CD36 – Platelet glycoprotein 4, Equus caballus

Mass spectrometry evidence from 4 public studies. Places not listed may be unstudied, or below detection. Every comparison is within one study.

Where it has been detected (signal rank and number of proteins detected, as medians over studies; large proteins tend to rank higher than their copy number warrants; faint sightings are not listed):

  right ventricle	#1100 of 4600 (1 study)
  left ventricle	#1000 of 3600 (2 studies, 840 to 1200)
  left atrium	#1000 of 3100 (3 studies, 830 to 1400)
  right atrium	#1200 of 3900 (2 studies, 1200 to 1300)
  superficial digital flexor tendon	#1600 of 4600 (1 study)
  deep digital flexor tendon	#1700 of 3900 (1 study)
  common digital extensor tendon	#2300 of 3800 (1 study)

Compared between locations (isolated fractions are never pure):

  Equus caballus; deep digital flexor tendon vs common digital extensor tendon: 1.8× higher (n=19)
  Equus caballus; superficial digital flexor tendon vs common digital extensor tendon: 1.9× higher (n=19)